# Mus musculus Slc4a4 Electrogenic sodium bicarbonate cotransporter 1

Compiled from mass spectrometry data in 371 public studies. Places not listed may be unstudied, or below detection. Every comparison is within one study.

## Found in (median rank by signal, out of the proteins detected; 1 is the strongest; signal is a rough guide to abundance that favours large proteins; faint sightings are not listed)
* cerebral microvessels | #88 of 2300 (1 study)
* kidney tubules | #170 of 6100 (2 studies, 160 to 190)
* hypothalamus | #210 of 5000 (8 studies, middle half 160 to 310)
* thalamus | #230 of 5200 (2 studies, 120 to 330)
* cerebellum | #220 of 3500 (12 studies, middle half 170 to 310)
* circle of Willis | #250 of 4000 (1 study)
* ventral tegmental area | #230 of 3200 (1 study)
* brainstem | #300 of 5000 (2 studies, 260 to 340)
* mixed forebrain culture | #250 of 3300 (1 study)
* suprachiasmatic nucleus | #170 of 1500 (1 study)
* kidney | #310 of 4600 (26 studies, middle half 240 to 370)
* kidney cortex | #220 of 1800 (1 study)
* hippocampal CA pyramidal cell layer | #340 of 3800 (1 study)
* brain | #380 of 4300 (43 studies, middle half 280 to 570)
* spinal cord | #330 of 3300 (6 studies, 150 to 540)
* astrocytes | #540 of 6800 (2 studies, 280 to 800)
* cerebral cortex | #440 of 4500 (15 studies, middle half 370 to 610)
* medial prefrontal cortex | #320 of 2400 (1 study)
* hippocampal neurons | #560 of 7300 (2 studies, 500 to 620)
* ventral mesencephalon | #270 of 1500 (1 study)
* spinal cord stem cell cultures | #500 of 4900 (1 study)
* prefrontal cortex | #540 of 5600 (4 studies, 490 to 940)
* striatum | #500 of 4900 (10 studies, middle half 450 to 680)
* Purkinje cells | #370 of 2600 (1 study)
* hippocampus | #470 of 4100 (46 studies, middle half 370 to 810)
* corpus callosum | #530 of 5100 (2 studies, 310 to 740)
* kidney (Mus musculus with Mouse kidney parvovirus) | #340 of 2100 (1 study)
* forebrain | #540 of 4700 (2 studies)
* medial forebrain bundle | #320 of 1500 (1 study)
* cortex | #450 of 2500 (5 studies, 290 to 1600)
* hippocampal slice culture | #380 of 1800 (1 study)
* frontal cortex | #670 of 5400 (2 studies, 510 to 840)
* glomerulus | #640 of 4100 (4 studies, 370 to 1100)
* dorsal root ganglion | #910 of 7900 (3 studies, 690 to 1700)
* cortico-hippocampal neurons | #640 of 3800 (1 study)
* dentate gyrus granule cell layer | #680 of 3700 (1 study)
* dentate gyrus | #720 of 3800 (2 studies, 300 to 1100)
* adipose tissue | #960 of 6500 (1 study)
* olfactory bulb | #940 of 5200 (2 studies, 610 to 1300)
* cortical astrocytes | #860 of 3900 (2 studies, 630 to 1100)
* caudate putamen | #540 of 1500 (1 study)
* lung fibroblasts | #1200 of 7100 (1 study)
* urine | #570 of 1300 (2 studies, 410 to 740)
* neural stem cells | #830 of 2700 (2 studies, 700 to 960)
* abscess interface (Mus musculus with Staphylococcus aureus) | #750 of 2200 (1 study)
* nucleus accumbens | #670 of 1700 (4 studies, 420 to 1200)
* ileum | #1300 of 6100 (1 study)
* motor cortex | #780 of 2100 (1 study)
* intestinal villus | #570 of 1000 (1 study)
* hepatocytes | #1700 of 7100 (2 studies, 1600 to 1700)
* intestinal epithelial cells | #1700 of 7300 (1 study)
* large intestine | #1700 of 7300 (1 study)
* brown adipose tissue | #1400 of 4600 (9 studies, middle half 1200 to 1600)
* EpH4 cells | #880 of 1800 (1 study)
* brain endothelial cells | #1400 of 4300 (5 studies, 810 to 2100)
* KP-1 cells | #1300 of 3600 (1 study)
* kidney abscess (Mus musculus with Staphylococcus aureus) | #980 of 2100 (1 study)
* small intestine epithelium | #1400 of 4200 (2 studies, 1400 to 1500)
* lung adenocarcinoma cells | #1700 of 5500 (1 study)
* proximal colon | #1800 of 5900 (1 study)
* small intestine | #1800 of 6000 (2 studies, 1200 to 2300)
* spinal cord neural stem cells | #1700 of 5400 (1 study)
* podocytes | #2000 of 7400 (1 study)
* colon crypt stem cells | #960 of 1600 (1 study)
* midbrain | #1800 of 5100 (1 study)
* Hepa 1-6 cells | #2300 of 7800 (1 study)
* distal colon | #2000 of 6000 (1 study)
* kidney glomerulus | #2500 of 8800 (1 study)
* intestine | #2400 of 8000 (1 study)
* primary hepatocytes | #1900 of 4900 (2 studies, 1800 to 2000)
* pancreatic cancer cells | #2300 of 7100 (1 study)
* cortical cultures | #1800 of 4200 (1 study)
* AML12 cells | #1800 of 4100 (3 studies, 1800 to 2700)
* KPK cells | #1800 of 3700 (1 study)
* intestinal crypts | #1800 of 3800 (2 studies, 1700 to 2000)
* cortical GFP-negative cells | #1900 of 3900 (2 studies, 1500 to 2200)
* hepatoma cells | #2800 of 8600 (1 study)
* colon epithelial cells | #2100 of 4700 (5 studies, 1800 to 2600)
* colon epithelium (Mus musculus with Citrobacter rodentium) | #2500 of 6300 (1 study)
* hippocampal graft (Homo sapiens with Mus musculus) | #2800 of 7600 (1 study)
* cortical cultures (Mus musculus with Human alphaherpesvirus 1) | #2100 of 4100 (1 study)
* liver | #2400 of 5500 (53 studies, middle half 2000 to 2900)
* sciatic nerve | #2800 of 7000 (3 studies, 2500 to 4400)
* gastric epithelial cells | #2200 of 4400 (1 study)
* cecum | #2200 of 4200 (1 study)
* cortical neurons | #2700 of 6000 (5 studies, 930 to 6000)
* colon (Mus musculus with Citrobacter rodentium) | #2400 of 4700 (1 study)
* jejunum | #2900 of 5400 (3 studies, 2200 to 3200)
* microglia | #3300 of 6700 (6 studies, 2500 to 5800)
* colon | #3500 of 7500 (5 studies, 1800 to 4700)
* N9 microglia | #3300 of 6300 (1 study)
* intestinal organoids | #3000 of 5300 (2 studies, 2800 to 3200)
* calvarial osteoblasts | #2900 of 4800 (1 study)
* NSC-34 cells | #3400 of 6300 (1 study)
* spinal cord macrophages | #3900 of 8400 (1 study)
* left ventricle | #2700 of 3900 (2 studies, 1600 to 3700)
* reprogrammed hepatocytes | #2600 of 3800 (1 study)
* cardiomyocytes | #3400 of 5800 (2 studies, 3300 to 3400)
* glomeruli | #4500 of 9700 (1 study)
* subcutaneous adipose tissue | #4300 of 8700 (1 study)
* gonadal adipose tissue | #3800 of 6400 (1 study)
* heart | #3700 of 6000 (3 studies, 3300 to 4200)
* stomach | #4300 of 7700 (2 studies, 3800 to 4800)
* heart left ventricle | #3500 of 5000 (1 study)
* visceral adipose tissue | #4600 of 8700 (1 study)
* retina | #4600 of 7500 (2 studies, 4100 to 5000)
* subcutaneous white adipose tissue | #4500 of 7100 (2 studies, 4000 to 5000)
* primary neurons | #5400 of 9200 (1 study)
* lung | #5600 of 8400 (3 studies, 4500 to 6400)

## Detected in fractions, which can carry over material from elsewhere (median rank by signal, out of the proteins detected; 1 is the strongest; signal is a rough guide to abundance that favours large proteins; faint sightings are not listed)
* kidney, integral membranes | #19 of 1700 (1 study)
* inferior colliculus, synaptosome-enriched P2 fraction | #42 of 4700 (1 study)
* brain, membranes | #68 of 3900 (3 studies, 62 to 230)
* forebrain, integral membranes | #65 of 1900 (1 study)
* cerebellum, synaptic membranes | #100 of 3000 (1 study)
* hippocampus, autophagic vesicles | #85 of 1800 (1 study)
* striatum, synaptosomes | #200 of 7800 (1 study)
* brain, synaptic vesicles | #130 of 3100 (1 study)
* kidney, extracted fraction | #110 of 2300 (1 study)
* cerebral cortex, synaptic membranes | #110 of 1100 (1 study)
* brain, RNA-bound proteins (XRNAX) | #86 of 670 (1 study)
* cerebral cortex, synaptosomes | #280 of 6400 (2 studies, 260 to 310)
* brain, extracellular vesicles | #150 of 1700 (4 studies, 69 to 220)
* hippocampus, synaptosomes | #250 of 4800 (5 studies, 190 to 1000)
* cerebral cortex, synaptoneurosomes | #270 of 5500 (2 studies, 220 to 310)
* striatum, extracellular vesicles | #100 of 790 (1 study)
* striatum, crude synaptosomes | #120 of 830 (1 study)
* hippocampus, P2 membrane fraction | #220 of 2900 (1 study)
* brain, synaptoneurosomes | #260 of 4300 (1 study)
* kidney, nuclear extract | #380 of 7200 (1 study)
* striatum, synaptic membranes | #240 of 2700 (2 studies, 160 to 320)
* synaptosomes | #240 of 2300 (2 studies, 220 to 260)
* brain, mitochondria | #250 of 2400 (3 studies, 240 to 320)
* intestine, integral membranes | #230 of 1900 (1 study)
* brain, synaptosomes | #220 of 1800 (1 study)
* brain and spinal cord, myelin | #400 of 4400 (1 study)
* prefrontal cortex, synaptic membranes | #360 of 3100 (1 study)
* kidney tubular epithelial cells, mitochondria | #280 of 1400 (1 study)
* spinal cord, insoluble fraction | #470 of 3800 (1 study)
* cerebral cortex, cytosol | #740 of 8200 (1 study)
* brown adipose tissue, mitochondria | #300 of 1200 (1 study)
* brain, myelin | #350 of 1600 (1 study)
* liver, membranes | #350 of 1600 (1 study)
* hippocampus, FACS-sorted mossy fiber synaptosomes | #440 of 2400 (1 study)
* cortical neurons, membranes | #430 of 1900 (1 study)
* hippocampus, cytosol | #940 of 7800 (1 study)
* hippocampus, synaptic membranes | #690 of 2900 (1 study)
* brain microvessels, microvascular fragments | #1500 of 9100 (1 study)

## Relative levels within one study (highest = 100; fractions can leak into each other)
* cerebellum 100, kidney 88, lung 62, telencephalon 56, down to spleen 23
* brain 100, kidney 77, liver 13
* kidney 100
* microglia 100, cultured microglia 7
* cerebellum 100, hippocampus 45, cerebral cortex 37
* kidney 100, brain 72, liver 16
* brain 100, kidney 58, small intestine 9, large intestine 8, down to lung 2
* dorsal spinal cord 100, dorsal root ganglion 25, sciatic nerve 4, paw skin 4
* tectum 100, cerebellum 98, striatum 65, olfactory bulb 60, down to frontal cortex 43
* fractions of 4T1 cells: large extracellular vesicles 100, 2800 g pellet 88, motile vesicles 85, blebbisomes 52, down to small extracellular vesicles 20

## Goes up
* cortex and hippocampus of mouse brain | Lamp2a knockout vs wild type | 1.7× (n=3)
* brain of C57BL/6J mice | 4 weeks vs 1 week of age | 3.5× (n=9)
* crude mitochondrial fraction from brown adipose tissue of adult mice | cold (6 °C) for 7 days vs thermoneutrality (30 °C) | quantified only in cold 7 d (n=3)
* astrocytes cultured from postnatal cerebral cortex of C57BL/6J mice | EGF + bFGF vs bFGF alone (10-day culture) | 2.7× (n=4)
* cultured dorsal root ganglion explants of adult wild-type mice | oxaliplatin (50 uM, 48 h) vs vehicle | 1.5× (n=4)
* cultured dorsal root ganglion explants of adult wild-type mice | oxaliplatin (25 uM, 48 h) vs vehicle | 1.5× (n=4)
* kidney of C57BL/6J mice | 4 weeks vs 1 week of age | 5× (n=10)
* kidney of adult mice | high-fat diet vs standard diet, in wild-type mice | 1.5× (n=4)
* decellularized and ECM-enriched liver of C57BL/6 mice | MC38 liver metastases vs intact liver | 24× (n=4)
* liver of adult male CD2F1 mice | C26 tumour-bearing cachexia vs PBS control, both vehicle-treated | 1.6× (n=4)
* liver of mice | high-fat diet vs normal chow diet | 1.5× (n=8)
* CD11b-positive microglia isolated from cerebrum of mice | APP NL-G-F knock-in vs wild type, 12 months old | 2.4× (n=3)
* cultured NG2-positive pericytes from mouse skin | siRNA knockdown vs negative control siRNA | 1.9× (n=3)
* primary hepatocytes isolated from liver of adult male C57BL/6NTac mice and 2D-cultured vs liver of adult male C57BL/6NTac mice | 24 h 2D culture of primary hepatocytes vs whole liver | 2.3× (n=8)
* synaptic membrane fraction from striatum of mice | glutamatergic neuron-specific Fbxo7 knockout vs wild type | 1.5× (n=3)
* subcutaneous white adipose tissue of male C57BL/6J mice | cold (5 °C) vs thermoneutral (30 °C), 3 weeks | 3.7× (n=5)

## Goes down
* brown adipose tissue of mice | Emc3 knockout vs floxed control | 3.6× (n=3)
* EpCAM+ colonic epithelial cells sorted from distal colon of C57BL/6 mice | wild-type C. rodentium-attached cells (6 dpi) vs uninfected | 4× (n=3)
* EpCAM+ colonic epithelial cells sorted from distal colon of C57BL/6 mice | CRM12 C. rodentium-attached cells (6 dpi) vs uninfected | 3.1× (n=3)
* EpCAM+ colonic epithelial cells sorted from distal colon of C57BL/6 mice | C. rodentium-attached vs non-attached cells, wild-type infection at 6 dpi | 1.4× (n=3)
* medium conditioned for 24 h by gonadal white adipose tissue adipocytes from high-fat-diet-fed mice | medium from Atg7 knockout adipocytes vs medium from wild type adipocytes, both on high-fat diet | 1.8× (n=4)
* organotypic hippocampal slice cultures from C57BL/6 mouse pups | Sindbis-eGFP vector (72 h) vs PBS injection | 1.9× (n=6)
* kidney of adult mice | unilateral ureteral obstruction vs sham operation | 12× (n=5)
* livers of adult female mice after 24 h fasting | hepatocyte Tsc1 knockout with RagA GTP vs wild type | 1.6× (n=4)
* liver of mice | advanced NASH (fibrotic) vs normal | 1.7× (n=8)
* proximal colon of mice | treated vs untreated | 1.5× (n=8)
* sciatic nerve of 4-week-old female mice | spared nerve injury vs sham surgery, 14 days after | 1.5× (n=5)
* striatum of mice | R6/2 vs non-carrier, both with astrocyte-targeted ZFP | 1.7× (n=3)

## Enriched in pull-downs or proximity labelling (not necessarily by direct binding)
* streptavidin pull-downs of biotinylated proteins from cortex of adult mice with astrocyte-specific AAV expression | astrocyte TurboID pull-down vs tdTomato control pull-down, both PBS-injected | 3.4× (n=3)
* streptavidin pull-downs of biotinylated proteins from isolated cortical blood vessels of adult mice with astrocyte-specific AAV expression | astrocyte TurboID endfoot pull-down vs tdTomato control pull-down, both PBS-injected | 6.5× (n=3)
* streptavidin pull-downs of biotinylated proteins from isolated cortical blood vessels of adult mice with astrocyte-specific AAV expression | astrocyte TurboID endfoot pull-down vs tdTomato control pull-down, both LPS-injected | 10× (n=3)
* biotin-poly-dG (15-mer) pull-downs from brain lysate of 16-week-old C57BL/6J mice vs biotin-poly-dA (15-mer) pull-downs from brain lysate of 16-week-old C57BL/6J mice | poly-dG pull-down vs poly-dA pull-down | 8.3× (n=2)
* brain tissue of wild-type and R6/2 Huntington's disease model mice, co-immunoprecipitation | anti-RBM5 mouse antibody pull-down vs no-antibody control, R6/2 model | 4.9× (n=4)
* streptavidin pull-downs of biotinylated proteins from brain of adult mice | Arl13b-TurboID vs wild type without TurboID | 12× (n=3)
* cerebellum homogenates of 5-week-old mice | photosensitizer compound 2 vs control compound | 2.8× (n=3)
* streptavidin pull-downs from cortex of adult mice | Aldh1l1-TurboID astrocyte pull-down vs no-TurboID control pull-down | 240× (n=5)
* BioID streptavidin pull-downs from cultured mouse cortical neurons | TGOLN BioID pull-down vs luciferase BioID control | 2.4× (n=3)
* anti-FLAG pull-downs from hippocampus of P150 mice | PSD95-FLAG pull-down vs no-FLAG control | 15× (n=3)
* streptavidin pull-downs of mitochondrial proximity-labeled proteins from dissociated kidney cells of healthy C57BL/6 mice | photocatalyst CAT-S labeling vs no-catalyst control | 2.1× (n=3)

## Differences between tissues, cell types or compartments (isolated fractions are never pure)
* extracellular vesicles from mouse 4T1 breast cancer cells | MoVes vs small EVs | 4.7× higher (n=3)
* Mus musculus | abscess interface vs cortex, 10 days post infection | quantified only in Cortex 10 dpi (n=2)
* Mus musculus | isolated brain endothelial cells vs full brain tissue | 5× lower (n=4)
* Mus musculus synaptic membranes | cerebellum vs hippocampus, males | 3.5× higher (n=4)
* Mus musculus | cerebellum vs frontal cortex | 2.1× higher (n=8)
* Mus musculus | GFP-positive interneurons vs GFP-negative cells, both sham | 3.8× lower (n=6)
* Mus musculus | dentate gyrus granule cells vs CA pyramidal cells | 1.9× lower (n=2)
* Mus musculus | dorsal spinal cord vs dorsal root ganglia | 3.9× higher (n=6)
* Mus musculus | villi vs crypts, both pair-fed | 2× higher (n=7)
* Mus musculus | kidney vs brain | 1.3× lower (n=2)
* Mus musculus | kidney vs brain | 1.4× higher (n=2)
* Mus musculus nuclear extract | kidney vs liver, ZT4 | 9.4× higher (n=3)
* Mus musculus nuclear extract | kidney vs liver, ZT7 | 6× higher (n=3)
* Mus musculus nuclear extract | kidney vs liver, ZT10 | 14× higher (n=3)
* Mus musculus | abscess vs cortex, 4 days post infection | 6.5× lower (n=3)
* hepatocytes sorted by CD73 and E-cadherin from mouse liver | lobule layer 8 vs lobule layer 1 | 2× lower (n=5)
* Mus musculus | liver vs kidney | 2.3× lower (n=4)
* Mus musculus | liver vs brain | 7.9× lower (n=2)
* Mus musculus | liver vs brain | 4.6× lower (n=2)
* Mus musculus | lung vs kidney | quantified only in kidney (n=3)
* Mus musculus nuclear extract | lung vs liver, ZT7 | 5.5× lower (n=3)
* Mus musculus nuclear extract | lung vs liver, ZT10 | 4.7× lower (n=3)
* Mus musculus | epithelial cell-enriched fraction vs whole jejunum tissue | 1.7× higher (n=9)
* Mus musculus | telencephalon vs cerebellum | 1.8× lower (n=4)

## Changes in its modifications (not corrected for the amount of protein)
* S1029 phosphorylation (O88343): mouse 3T3-L1 adipocytes differentiated in culture | dexamethasone vs untreated, both unstimulated | 2× lower (n=4)
* S1029 phosphorylation (O88343): mouse NMuMG mammary epithelial cells stably expressing the indicated construct | Fgfr2 lacking exon 18 vs full-length Fgfr2 | quantified only in Fgfr2-FL (n=4)
* S1034 phosphorylation (O88343): mouse NMuMG mammary epithelial cells stably expressing the indicated construct | Fgfr2 lacking exon 18 overexpression vs GFP | quantified only in GFP control (n=4)
* S1034 phosphorylation (O88343): mouse NMuMG mammary epithelial cells stably expressing the indicated construct | Fgfr2 lacking exon 18 vs full-length Fgfr2 | quantified only in Fgfr2-FL (n=4)
* S1039 phosphorylation (O88343): quiescent primary lung fibroblasts from mice, grown to confluence in culture | 32 °C vs 37 °C, both in 350 mOsm/l medium | 1.5× lower (n=2)
* S1044 phosphorylation (O88343): quiescent primary lung fibroblasts from mice, grown to confluence in culture | 450 mOsm/l medium vs 350 mOsm/l control, both at 37 °C | 1.5× lower (n=2)
* S1044 phosphorylation (O88343): quiescent primary lung fibroblasts from mice, grown to confluence in culture | 32 °C vs 37 °C, both in 350 mOsm/l medium | 1.7× lower (n=2)
* S1069 phosphorylation (O88343): ULK1/ULK2 double knockout mouse embryonic fibroblasts | HBSS starvation (1 h) vs fed DMEM, in ULK1-re-expressing cells | 1.9× lower (n=5)
* S1069 phosphorylation (O88343): quiescent primary lung fibroblasts from mice, grown to confluence in culture | 450 mOsm/l medium vs 350 mOsm/l control, both at 37 °C | 2.5× higher (n=2)
* S223 phosphorylation (O88343): hippocampus of adult male C57BL/6N mice | pilocarpine-induced status epilepticus vs mock treatment, both 4 h after, diazepam given to both | 1.4× higher (n=4)
* S233 phosphorylation (O88343): hippocampus of adult male C57BL/6N mice | pilocarpine-induced status epilepticus vs mock treatment, both 4 h after, diazepam given to both | 1.3× higher (n=4)
* S245 phosphorylation (O88343): mouse 3T3-L1 adipocytes differentiated in culture | insulin (100 nM, 10 min) vs no insulin, in control cells | 1.6× lower (n=6)
* S245 phosphorylation (O88343): mouse 3T3-L1 adipocytes differentiated in culture | dexamethasone vs untreated, both insulin-stimulated | 2.6× lower (n=4)
* S245 phosphorylation (O88343): mouse 3T3-L1 adipocytes differentiated in culture | dexamethasone vs untreated, both unstimulated | 2.6× lower (n=4)
* S245 phosphorylation (O88343): mouse 3T3-L1 adipocytes differentiated in culture | TNF vs untreated, both unstimulated | 2.2× lower (n=4)
* S245 phosphorylation (O88343): ULK1/ULK2 double knockout mouse embryonic fibroblasts | HBSS starvation (1 h) vs fed DMEM, in ULK1-re-expressing cells | 3× lower (n=5)
* S245 phosphorylation (O88343): liver of mice | long-acting glucagon analogue vs vehicle, chow diet | 2.4× lower (n=4)
* S255 phosphorylation (O88343): mouse 3T3-L1 adipocytes differentiated in culture | insulin (100 nM, 10 min) vs no insulin, in MPQ-treated cells | 3.7× lower (n=4)
* S255 phosphorylation (O88343): mouse 3T3-L1 adipocytes differentiated in culture | dexamethasone vs untreated, both insulin-stimulated | 3.3× higher (n=4)
* S256 phosphorylation (O88343): mouse 3T3-L1 adipocytes differentiated in culture | insulin (100 nM, 10 min) vs no insulin, in control cells | 4× lower (n=6)
* S256 phosphorylation (O88343): mouse 3T3-L1 adipocytes differentiated in culture | insulin (100 nM, 10 min) vs no insulin, in MPQ-treated cells | 4.8× lower (n=4)
* S256 phosphorylation (O88343): hippocampus of adult male C57BL/6N mice | pilocarpine-induced status epilepticus vs mock treatment, both 4 h after, diazepam given to both | 1.3× higher (n=4)
* S257 phosphorylation (O88343): mouse 3T3-L1 adipocytes differentiated in culture | TNF vs untreated, both insulin-stimulated | 1.6× lower (n=4)
* S257 phosphorylation (O88343): mouse 3T3-L1 adipocytes differentiated in culture | dexamethasone vs untreated, both unstimulated | 1.7× lower (n=4)
* S257 phosphorylation (O88343): mouse 3T3-L1 adipocytes differentiated in culture | TNF vs untreated, both unstimulated | 2.3× lower (n=4)
* S257 phosphorylation (O88343): ULK1/ULK2 double knockout mouse embryonic fibroblasts | HBSS starvation (1 h) vs fed DMEM, in ULK1-re-expressing cells | 2.9× lower (n=5)
* S257 phosphorylation (O88343): mouse embryonic stem cells (E14TG2a) differentiated towards epiblast-like cells | 72 h of epiblast-like cell induction vs untreated | 4.1× higher (n=4)
* S257 phosphorylation (O88343): quiescent primary lung fibroblasts from mice, grown to confluence in culture | 450 mOsm/l medium vs 350 mOsm/l control, both at 37 °C | 1.3× higher (n=2)
* S257 phosphorylation (O88343): mouse NMuMG mammary epithelial cells stably expressing the indicated construct | Fgfr2 lacking exon 18 overexpression vs GFP | 1.9× lower (n=4)
* S257 phosphorylation (O88343): mouse NMuMG mammary epithelial cells stably expressing the indicated construct | Fgfr2 lacking exon 18 vs full-length Fgfr2 | 1.6× lower (n=4)
* S65 phosphorylation (O88343): mouse 3T3-L1 adipocytes differentiated in culture | chronic insulin vs untreated, both insulin-stimulated | 1.6× higher (n=4)
* S65 phosphorylation (O88343): mouse 3T3-L1 adipocytes differentiated in culture | dexamethasone vs untreated, both insulin-stimulated | 1.6× lower (n=4)
* S65 phosphorylation (O88343): mouse 3T3-L1 adipocytes differentiated in culture | TNF vs untreated, both unstimulated | 1.7× lower (n=4)
* S65 phosphorylation (O88343): cortex of 4-6 week-old mice | TrkC D240A;D242A knock-in vs wild type | 1.6× lower (n=4)
* S65 phosphorylation (O88343): quiescent primary lung fibroblasts from mice, grown to confluence in culture | 32 °C vs 37 °C, both in 350 mOsm/l medium | 1.8× higher (n=2)
* S78 phosphorylation (O88343): hippocampus of adult male C57BL/6N mice | pilocarpine-induced status epilepticus vs mock treatment, both 24 h after, diazepam given to both | 1.5× higher (n=4)
* S86 phosphorylation (O88343): ULK1/ULK2 double knockout mouse embryonic fibroblasts | HBSS starvation (1 h) vs fed DMEM, in ULK1-re-expressing cells | 6.1× lower (n=5)
* S86 phosphorylation (O88343): quiescent primary lung fibroblasts from mice, grown to confluence in culture | 450 mOsm/l medium vs 350 mOsm/l control, both at 37 °C | 1.3× lower (n=2)
* S86 phosphorylation (O88343): quiescent primary lung fibroblasts from mice, grown to confluence in culture | 32 °C vs 37 °C, both in 350 mOsm/l medium | 2.2× lower (n=2)
* T249 phosphorylation (O88343): mouse 3T3-L1 adipocytes differentiated in culture | insulin (100 nM, 10 min) vs no insulin, in control cells | quantified only in control insulin (n=6)
* T249 phosphorylation (O88343): mouse 3T3-L1 adipocytes differentiated in culture | dexamethasone vs untreated, both insulin-stimulated | 4.8× lower (n=4)
* T254 phosphorylation (O88343): mouse 3T3-L1 adipocytes differentiated in culture | insulin (100 nM, 10 min) vs no insulin, in control cells | 2.9× lower (n=6)
* T254 phosphorylation (O88343): mouse 3T3-L1 adipocytes differentiated in culture | insulin (100 nM, 10 min) vs no insulin, in dexamethasone-treated cells | 2× lower (n=4)
* T254 phosphorylation (O88343): mouse 3T3-L1 adipocytes differentiated in culture | insulin (100 nM, 10 min) vs no insulin, in MPQ-treated cells | 3.9× lower (n=4)
* T254 phosphorylation (O88343): mouse 3T3-L1 adipocytes differentiated in culture | antimycin A vs untreated, both insulin-stimulated | 6.3× higher (n=4)
* T254 phosphorylation (O88343): left ventricle tissue of adult mice | enalapril and metoprolol vs saline, in sham-operated mice | 2.9× lower (n=6)
* T254 phosphorylation (O88343): quiescent primary lung fibroblasts from mice, grown to confluence in culture | 450 mOsm/l medium vs 350 mOsm/l control, both at 37 °C | 2.6× higher (n=2)
* T644 O-GalNAc glycosylation (O88343): submandibular gland of six-month-old male mice | Galnt3 knockout vs wild type | 1.7× higher (n=2)